## Proteome of microglia sorted from 20-month-old mouse brain after sham surgery (rows 1–284 of 6249)

In aged (20-month-old) male C57BL/6 mice given a sham operation, meaning a scalp incision only, microglia were purified from the operated-side hemisphere. The tissue was enzymatically dissociated and cleared of myelin and red cells, and the cells were sorted as CD11b-positive, CD45-intermediate. Sham animals serve as the uninjured reference in a controlled cortical impact model of traumatic brain injury.

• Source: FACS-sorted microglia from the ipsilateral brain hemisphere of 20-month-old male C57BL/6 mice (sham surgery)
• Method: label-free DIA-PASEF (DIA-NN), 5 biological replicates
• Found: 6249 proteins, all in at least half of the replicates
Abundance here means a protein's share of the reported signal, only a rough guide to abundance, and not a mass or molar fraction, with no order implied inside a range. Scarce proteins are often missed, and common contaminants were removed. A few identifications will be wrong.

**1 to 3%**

| gene | accession | description |
| --- | --- | --- |
| Actb | P60710 | Actin, cytoplasmic 1 |
| H4c1 | P62806 | Histone H4 |

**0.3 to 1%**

| gene | accession | name |
| --- | --- | --- |
| Arhgdia | Q99PT1 | Rho GDP-dissociation inhibitor 1 |
| Asah1 | Q9WV54 | Acid ceramidase |
| Calm3 | P0DP28 | Calmodulin-3 |
| Calr | P14211 | Calreticulin |
| Cfl1 | P18760 | Cofilin-1 |
| Ckb | Q04447 | Creatine kinase B-type |
| Ctsd | P18242 | Cathepsin D |
| Eef1a1 | P10126 | Elongation factor 1-alpha 1 |
| Gapdh | P16858 | Glyceraldehyde-3-phosphate dehydrogenase |
| Gnai2 | P08752 | Guanine nucleotide-binding protein G(i) subunit alpha-2 |
| H1-2 | P15864 | Histone H1.2 |
| H1-4 | P43274 | Histone H1.4 |
| H2ac4/H2ac6/H2ac7/… | C0HKE1 | Histone H2A type 1-B |
| H2bc7/H2bc9/H2bc4/… | P10853 | Histone H2B type 1-F/J/L |
| Hexb | P20060 | Beta-hexosaminidase subunit beta |
| Hnrnpa2b1 | O88569 | Heterogeneous nuclear ribonucleoproteins A2/B1 |
| Hnrnpa3 | Q8BG05 | Heterogeneous nuclear ribonucleoprotein A3 |
| Hsp90b1 | P08113 | Endoplasmin |
| Hspa5 | P20029 | Endoplasmic reticulum chaperone BiP |
| Hspa8 | P63017 | Heat shock cognate 71 kDa protein |
| Hspe1 | Q64433 | 10 kDa heat shock protein, mitochondrial |
| Ldhb | P16125 | L-lactate dehydrogenase B chain |
| Pfn1 | P62962 | Profilin-1 |
| Ppia | P17742 | Peptidyl-prolyl cis-trans isomerase A |
| Ppt1 | O88531 | Palmitoyl-protein thioesterase 1 |
| Prdx1 | P35700 | Peroxiredoxin-1 |
| Rgs10 | Q9CQE5 | Regulator of G-protein signaling 10 |
| Tmsb4x | P20065 | Thymosin beta-4 |
| Tuba1c | P68373 | Tubulin alpha-1C chain |
| Tuba4a | P68368 | Tubulin alpha-4A chain |
| Tubb5 | P99024 | Tubulin beta-5 chain |
| Ywhae | P62259 | 14-3-3 protein epsilon |
| Ywhaz | P63101 | 14-3-3 protein zeta/delta |

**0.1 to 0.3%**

| gene | accession | protein |
| --- | --- | --- |
| Abhd12 | Q99LR1 | Lysophosphatidylserine lipase ABHD12 |
| Aco2 | Q99KI0 | Aconitate hydratase, mitochondrial |
| Aif1 | O70200 | Allograft inflammatory factor 1 |
| Akr1a1 | Q9JII6 | Aldo-keto reductase family 1 member A1 |
| Aldoa | P05064 | Fructose-bisphosphate aldolase A |
| Anp32a | O35381 | Acidic leucine-rich nuclear phosphoprotein 32 family member A |
| Anxa3 | O35639 | Annexin A3 |
| Anxa5 | P48036 | Annexin A5 |
| Apex1 | P28352 | DNA repair nuclease/redox regulator APEX1 |
| Arf2 | Q8BSL7 | ADP-ribosylation factor 2 |
| Atox1 | O08997 | Copper transport protein ATOX1 |
| Atp5f1a | Q03265 | ATP synthase F(1) complex subunit alpha, mitochondrial |
| Atp5f1b | P56480 | ATP synthase F(1) complex catalytic subunit beta, mitochondrial |
| Atp5pd | Q9DCX2 | ATP synthase peripheral stalk subunit d, mitochondrial |
| Basp1 | Q91XV3 | Brain acid soluble protein 1 |
| Canx | P35564 | Calnexin |
| Cap1 | P40124 | Adenylyl cyclase-associated protein 1 |
| Capg | P24452 | Macrophage-capping protein |
| Capza2 | P47754 | F-actin-capping protein subunit alpha-2 |
| Capzb | P47757 | F-actin-capping protein subunit beta |
| Clic1 | Q9Z1Q5 | Chloride intracellular channel protein 1 |
| Cndp2 | Q9D1A2 | Cytosolic non-specific dipeptidase |
| Coro1a | O89053 | Coronin-1A |
| Cotl1 | Q9CQI6 | Coactosin-like protein |
| Cox5a | P12787 | Cytochrome c oxidase subunit 5A, mitochondrial |
| Cox5b | P19536 | Cytochrome c oxidase subunit 5B, mitochondrial |
| Cox7a2 | P48771 | Cytochrome c oxidase subunit 7A2, mitochondrial |
| Crybb1 | Q9WVJ5 | Beta-crystallin B1 |
| Cs | Q9CZU6 | Citrate synthase, mitochondrial |
| Cst3 | P21460 | Cystatin-C |
| Ctss | O70370 | Cathepsin S |
| Ctsz | Q9WUU7 | Cathepsin Z |
| Cyrib | Q921M7 | CYFIP-related Rac1 interactor B |
| Ddx17 | Q501J6 | Probable ATP-dependent RNA helicase DDX17 |
| Dpy30 | Q99LT0 | Protein dpy-30 homolog |
| Dpysl2 | O08553 | Dihydropyrimidinase-related protein 2 |
| Dynll2 | Q9D0M5 | Dynein light chain 2, cytoplasmic |
| Eef1d | P57776 | Elongation factor 1-delta |
| Efhd2 | Q9D8Y0 | EF-hand domain-containing protein D2 |
| Eif5a | P63242 | Eukaryotic translation initiation factor 5A-1 |
| Eno1 | P17182 | Alpha-enolase |
| Epdr1 | Q99M71 | Mammalian ependymin-related protein 1 |
| Erh | P84089 | Enhancer of rudimentary homolog |
| Erp29 | P57759 | Endoplasmic reticulum resident protein 29 |
| Ewsr1 | Q61545 | RNA-binding protein EWS |
| Fkbp2 | P45878 | Peptidyl-prolyl cis-trans isomerase FKBP2 |
| Fscn1 | Q61553 | Fascin |
| Fus | P56959 | RNA-binding protein FUS |
| Gdi2 | Q61598 | Rab GDP dissociation inhibitor beta |
| Gja1 | P23242 | Gap junction alpha-1 protein |
| Glud1 | P26443 | Glutamate dehydrogenase 1, mitochondrial |
| H1-0 | P10922 | Histone H1.0 |
| H1-5 | P43276 | Histone H1.5 |
| H2az2 | Q3THW5 | Histone H2A.V |
| H3-5/H3-3a | P02301 | Histone H3.3C |
| Hint1 | P70349 | Adenosine 5'-monophosphoramidase HINT1 |
| Hmgb1 | P63158 | High mobility group protein B1 |
| Hnrnpa1 | P49312 | Heterogeneous nuclear ribonucleoprotein A1 |
| Hnrnpab | Q99020 | Heterogeneous nuclear ribonucleoprotein A/B |
| Hnrnpc | Q9Z204 | Heterogeneous nuclear ribonucleoproteins C1/C2 |
| Hnrnpd | Q60668 | Heterogeneous nuclear ribonucleoprotein D0 |
| Hnrnph2 | P70333 | Heterogeneous nuclear ribonucleoprotein H2 |
| Hnrnpk | P61979 | Heterogeneous nuclear ribonucleoprotein K |
| Hnrnpl | Q8R081 | Heterogeneous nuclear ribonucleoprotein L |
| Hnrnpm | Q9D0E1 | Heterogeneous nuclear ribonucleoprotein M |
| Hnrnpu | Q8VEK3 | Heterogeneous nuclear ribonucleoprotein U |
| Hsp90ab1 | P11499 | Heat shock protein HSP 90-beta |
| Hspa9 | P38647 | Stress-70 protein, mitochondrial |
| Kctd12 | Q6WVG3 | BTB/POZ domain-containing protein KCTD12 |
| Lamp1 | P11438 | Lysosome-associated membrane glycoprotein 1 |
| Lasp1 | Q61792 | LIM and SH3 domain protein 1 |
| Lcp1 | Q61233 | Plastin-2 |
| Lmnb1 | P14733 | Lamin-B1 |
| Lmnb2 | P21619 | Lamin-B2 |
| Macroh2a1 | Q9QZQ8 | Core histone macro-H2A.1 |
| Marcks | P26645 | Myristoylated alanine-rich C-kinase substrate |
| Mbp | P04370 | Myelin basic protein |
| Mdh1 | P14152 | Malate dehydrogenase, cytoplasmic |
| Mdh2 | P08249 | Malate dehydrogenase, mitochondrial |
| Mif | P34884 | Macrophage migration inhibitory factor |
| Msn | P26041 | Moesin |
| Mtatp8 | P03930 | ATP synthase F(0) complex subunit 8 |
| Mtco2 | P00405 | Cytochrome c oxidase subunit 2 |
| Mtpn | P62774 | Myotrophin |
| Myl6 | Q60605 | Myosin light polypeptide 6 |
| Ncl | P09405 | Nucleolin |
| Nme1 | P15532 | Nucleoside diphosphate kinase A |
| Nup85 | Q8R480 | Nuclear pore complex protein Nup85 |
| P4hb | P09103 | Protein disulfide-isomerase |
| Pcbp1 | P60335 | Poly(rC)-binding protein 1 |
| Pdia3 | P27773 | Protein disulfide-isomerase A3 |
| Pebp1 | P70296 | Phosphatidylethanolamine-binding protein 1 |
| Pkm | P52480 | Pyruvate kinase PKM |
| Ppp3ca | P63328 | Protein phosphatase 3 catalytic subunit alpha |
| Prdx2 | Q61171 | Peroxiredoxin-2 |
| Prdx4 | O08807 | Peroxiredoxin-4 |
| Prdx5 | P99029 | Peroxiredoxin-5, mitochondrial |
| Psap | Q61207 | Prosaposin |
| Psme1 | P97371 | Proteasome activator complex subunit 1 |
| Ptbp1 | P17225 | Polypyrimidine tract-binding protein 1 |
| Ptgs1 | P22437 | Prostaglandin G/H synthase 1 |
| Ptms | Q9D0J8 | Parathymosin |
| Ptpn6 | P29351 | Tyrosine-protein phosphatase non-receptor type 6 |
| Rab11b | P46638 | Ras-related protein Rab-11B |
| Rab15 | Q8K386 | Ras-related protein Rab-15 |
| Rab1b | Q9D1G1 | Ras-related protein Rab-1B |
| Rab5c | P35278 | Ras-related protein Rab-5C |
| Rab7a | P51150 | Ras-related protein Rab-7a |
| Rac1 | P63001 | Ras-related C3 botulinum toxin substrate 1 |
| Ran | P62827 | GTP-binding nuclear protein Ran |
| Rap1b | Q99JI6 | Ras-related protein Rap-1b |
| Rbmx | Q9WV02 | RNA-binding motif protein, X chromosome |
| Rpl11 | Q9CXW4 | Large ribosomal subunit protein uL5 |
| Rplp2 | P99027 | Large ribosomal subunit protein P2 |
| Rps19 | Q9CZX8 | Small ribosomal subunit protein eS19 |
| Rpsa | P14206 | Small ribosomal subunit protein uS2 |
| Set | Q9EQU5 | Protein SET |
| Sfpq | Q8VIJ6 | Splicing factor, proline- and glutamine-rich |
| Sh3bgrl3 | Q91VW3 | SH3 domain-binding glutamic acid-rich-like protein 3 |
| Snrpd3 | P62320 | Small nuclear ribonucleoprotein Sm D3 |
| Sod1 | P08228 | Superoxide dismutase [Cu-Zn] |
| Srsf1 | Q6PDM2 | Serine/arginine-rich splicing factor 1 |
| Srsf2 | Q62093 | Serine/arginine-rich splicing factor 2 |
| Srsf3 | P84104 | Serine/arginine-rich splicing factor 3 |
| Srsf6 | Q3TWW8 | Serine/arginine-rich splicing factor 6 |
| Srsf7 | Q8BL97 | Serine/arginine-rich splicing factor 7 |
| Srsf9 | Q9D0B0 | Serine/arginine-rich splicing factor 9 |
| Sumo2 | P61957 | Small ubiquitin-related modifier 2 |
| Syncrip | Q7TMK9 | Heterogeneous nuclear ribonucleoprotein Q |
| Taldo1 | Q93092 | Transaldolase |
| Tmpo | Q61029 | Lamina-associated polypeptide 2, isoforms beta/delta/epsilon/gamma |
| Tpi1 | P17751 | Triosephosphate isomerase |
| Tpm3 | P21107 | Tropomyosin alpha-3 chain |
| Tpp1 | O89023 | Tripeptidyl-peptidase 1 |
| Tra2b | P62996 | Transformer-2 protein homolog beta |
| Trap1 | Q9CQN1 | Heat shock protein 75 kDa, mitochondrial |
| Trim28 | Q62318 | Transcription intermediary factor 1-beta |
| Tubb2a | Q7TMM9 | Tubulin beta-2A chain |
| Tubb4a | Q9D6F9 | Tubulin beta-4A chain |
| Txn | P10639 | Thioredoxin |
| Vdac1 | Q60932 | Non-selective voltage-gated ion channel VDAC1 |
| Vdac2 | Q60930 | Non-selective voltage-gated ion channel VDAC2 |
| Ywhab | Q9CQV8 | 14-3-3 protein beta/alpha |
| Ywhah | P68510 | 14-3-3 protein eta |

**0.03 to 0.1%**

| gene name | accession | description |
| --- | --- | --- |
| Acat1 | Q8QZT1 | Acetyl-CoA acetyltransferase, mitochondrial |
| Actr2 | P61161 | Actin-related protein 2 |
| Actr3 | Q99JY9 | Actin-related protein 3 |
| Akr1b1 | P45376 | Aldo-keto reductase family 1 member B1 |
| Alyref | O08583 | THO complex subunit 4 |
| Anxa11 | P97384 | Annexin A11 |
| Arhgdib | Q61599 | Rho GDP-dissociation inhibitor 2 |
| Arpc2 | Q9CVB6 | Actin-related protein 2/3 complex subunit 2 |
| Arsb | P50429 | Arylsulfatase B |
| Atp5me | Q06185 | ATP synthase F(0) complex subunit e, mitochondrial |
| Atp5mk | Q78IK2 | ATP synthase F(0) complex subunit k, mitochondrial |
| Atp5pf | P97450 | ATP synthase peripheral stalk subunit F6, mitochondrial |
| Banf1 | O54962 | Barrier-to-autointegration factor |
| Bin1 | O08539 | Myc box-dependent-interacting protein 1 |
| Bin2 | D3Z6Q9 | Bridging integrator 2 |
| C1qbp | O35658 | Complement component 1 Q subcomponent-binding protein, mitochondrial |
| Cbx3 | P23198 | Chromobox protein homolog 3 |
| Cd68 | P31996 | Macrosialin |
| Clta | O08585 | Clathrin light chain A |
| Cox4i1 | P19783 | Cytochrome c oxidase subunit 4 isoform 1, mitochondrial |
| Cox7c | P17665 | Cytochrome c oxidase subunit 7C, mitochondrial |
| Cryl1 | Q99KP3 | Lambda-crystallin homolog |
| Cstb | Q62426 | Cystatin-B |
| Cyb5a | P56395 | Cytochrome b5 |
| Ddx39b | Q9Z1N5 | Spliceosome RNA helicase Ddx39b |
| Dstn | Q9R0P5 | Destrin |
| Eef2 | P58252 | Elongation factor 2 |
| Eif4h | Q9WUK2 | Eukaryotic translation initiation factor 4H |
| Elavl1 | P70372 | ELAV-like protein 1 |
| Entpd1 | P55772 | Ectonucleoside triphosphate diphosphohydrolase 1 |
| Fcer1g | P20491 | High affinity immunoglobulin epsilon receptor subunit gamma |
| Fubp1 | Q91WJ8 | Far upstream element-binding protein 1 |
| Gnb2 | P62880 | Guanine nucleotide-binding protein G(I)/G(S)/G(T) subunit beta-2 |
| Gstp1 | P19157 | Glutathione S-transferase P 1 |
| Hadhb | Q99JY0 | Trifunctional enzyme subunit beta, mitochondrial |
| Hdgf | P51859 | Hepatoma-derived growth factor |
| Hnrnpa0 | Q9CX86 | Heterogeneous nuclear ribonucleoprotein A0 |
| Hnrnpdl | Q9Z130 | Heterogeneous nuclear ribonucleoprotein D-like |
| Hnrnpf | Q9Z2X1 | Heterogeneous nuclear ribonucleoprotein F |
| Hnrnpul1 | Q8VDM6 | Heterogeneous nuclear ribonucleoprotein U-like protein 1 |
| Hnrnpul2 | Q00PI9 | Heterogeneous nuclear ribonucleoprotein U-like protein 2 |
| Hsp90aa1 | P07901 | Heat shock protein HSP 90-alpha |
| Hspd1 | P63038 | 60 kDa heat shock protein, mitochondrial |
| Itgam | P05555 | Integrin alpha-M |
| Itgb2 | P11835 | Integrin beta-2 |
| Khdrbs1 | Q60749 | KH domain-containing, RNA-binding, signal transduction-associated protein 1 |
| Khsrp | Q3U0V1 | Far upstream element-binding protein 2 |
| Lamp2 | P17047 | Lysosome-associated membrane glycoprotein 2 |
| Ldha | P06151 | L-lactate dehydrogenase A chain |
| Lsp1 | P19973 | Lymphocyte-specific protein 1 |
| Magoh/Magohb | P61327 | Protein mago nashi homolog |
| Myh9 | Q8VDD5 | Myosin-9 |
| Myl12b | Q3THE2 | Myosin regulatory light chain 12B |
| Ndufa4 | Q62425 | Cytochrome c oxidase subunit NDUFA4 |
| Nono | Q99K48 | Non-POU domain-containing octamer-binding protein |
| Npm1 | Q61937 | Nucleophosmin |
| Nutf2 | P61971 | Nuclear transport factor 2 |
| Park7 | Q99LX0 | Parkinson disease protein 7 homolog |
| Pdia6 | Q922R8 | Protein disulfide-isomerase A6 |
| Pgam1 | Q9DBJ1 | Phosphoglycerate mutase 1 |
| Pgd | Q9DCD0 | 6-phosphogluconate dehydrogenase, decarboxylating |
| Pgk1 | P09411 | Phosphoglycerate kinase 1 |
| Pld4 | Q8BG07 | 5'-3' exonuclease PLD4 |
| Pnp | P23492 | Purine nucleoside phosphorylase |
| Ppib | P24369 | Peptidyl-prolyl cis-trans isomerase B |
| Prdx3 | P20108 | Thioredoxin-dependent peroxide reductase, mitochondrial |
| Prdx6 | O08709 | Peroxiredoxin-6 |
| Prkcsh | O08795 | Glucosidase 2 subunit beta |
| Psma7 | Q9Z2U0 | Proteasome subunit alpha type-7 |
| Psmb4 | P99026 | Proteasome subunit beta type-4 |
| Psmc1 | P62192 | 26S proteasome regulatory subunit 4 |
| Ptma | P26350 | Prothymosin alpha |
| Qdpr | Q8BVI4 | Dihydropteridine reductase |
| Qki | Q9QYS9 | KH domain-containing RNA-binding protein QKI |
| Rab6a | P35279 | Ras-related protein Rab-6A |
| Rbbp4 | Q60972 | Histone-binding protein RBBP4 |
| Rcc1 | Q8VE37 | Regulator of chromosome condensation |
| Rps14 | P62264 | Small ribosomal subunit protein uS11 |
| Rps18 | P62270 | Small ribosomal subunit protein uS13 |
| Sarnp | Q9D1J3 | SAP domain-containing ribonucleoprotein |
| Scarb2 | O35114 | Lysosome membrane protein 2 |
| Serpine2 | Q07235 | Glia-derived nexin |
| Slc25a5 | P51881 | ADP/ATP translocase 2 |
| Snrpd2 | P62317 | Small nuclear ribonucleoprotein Sm D2 |
| Snrpe | P62305 | Small nuclear ribonucleoprotein E |
| St13 | Q99L47 | Hsc70-interacting protein |
| Stau1 | Q9Z108 | Double-stranded RNA-binding protein Staufen homolog 1 |
| Stx7 | O70439 | Syntaxin-7 |
| Sub1 | P11031 | Activated RNA polymerase II transcriptional coactivator p15 |
| Tardbp | Q921F2 | TAR DNA-binding protein 43 |
| Tkt | P40142 | Transketolase |
| Tmed10 | Q9D1D4 | Transmembrane emp24 domain-containing protein 10 |
| Tmx3 | Q8BXZ1 | Protein disulfide-isomerase TMX3 |
| Tpd52 | Q62393 | Tumor protein D52 |
| Tubb2b | Q9CWF2 | Tubulin beta-2B chain |
| Tubb4b | P68372 | Tubulin beta-4B chain |
| U2af2 | P26369 | Splicing factor U2AF 65 kDa subunit |
| Ube2n | P61089 | Ubiquitin-conjugating enzyme E2 N |
| Ube2v2 | Q9D2M8 | Ubiquitin-conjugating enzyme E2 variant 2 |
| Uqcrc1 | Q9CZ13 | Cytochrome b-c1 complex subunit 1, mitochondrial |
| Vapa | Q9WV55 | Vesicle-associated membrane protein-associated protein A |
| Vcp | Q01853 | Transitional endoplasmic reticulum ATPase |
| Vim | P20152 | Vimentin |
| Wdr1 | O88342 | WD repeat-containing protein 1 |
| Ywhag | P61982 | 14-3-3 protein gamma |

Lysosomal proteins, including cathepsin D, beta-hexosaminidase B and acid ceramidase, together with the microglia-enriched Rgs10, sit among the most abundant proteins beside histones, actin and tubulins. Creatine kinase B, which is abundant in astrocytes and neurons, also ranks high and may partly come from other brain cells carried through the sort.